NLRX1 NLR family member X1 in Sus scrofa

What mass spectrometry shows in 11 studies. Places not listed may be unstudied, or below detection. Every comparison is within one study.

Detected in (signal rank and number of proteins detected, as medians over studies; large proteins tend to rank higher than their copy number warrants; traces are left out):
right ventricle; rank 1500 of 5000 (1 study)
left ventricle; rank 1600 of 5000 (1 study)
left atrium; rank 1600 of 5200 (1 study)
right atrium; rank 1600 of 5200 (1 study)
anterior pituitary cells; rank 2100 of 6400 (1 study)
heart; rank 1300 of 2400 (1 study)
heart left ventricle; rank 1600 of 3500 (1 study)
granulosa cells; rank 2000 of 3700 (2 studies, 1900 to 2100)
skeletal muscle; rank 2000 of 3000 (1 study)
kidney; rank 2300 of 3300 (1 study)
caudate nucleus; rank 3100 of 5100 (1 study)
longissimus dorsi muscle; rank 3500 of 5100 (1 study)
liver; rank 3800 of 5600 (1 study)